# Danio rerio naa15b N-alpha-acetyltransferase 15, NatA auxiliary subunit b

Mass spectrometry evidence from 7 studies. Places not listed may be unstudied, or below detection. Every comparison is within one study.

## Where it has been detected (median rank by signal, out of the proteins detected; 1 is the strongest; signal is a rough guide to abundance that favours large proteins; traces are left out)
embryo	rank 310 of 3800 (1 study)
larval trunk	rank 1500 of 5700 (1 study)
sperm	rank 1600 of 4700 (1 study)
larva	rank 900 of 1300 (1 study)
PAC2 cells	rank 2200 of 6400 (1 study)
ventricle	rank 2400 of 5000 (1 study)
atrium	rank 2600 of 5300 (1 study)
liver	rank 2900 of 5200 (1 study)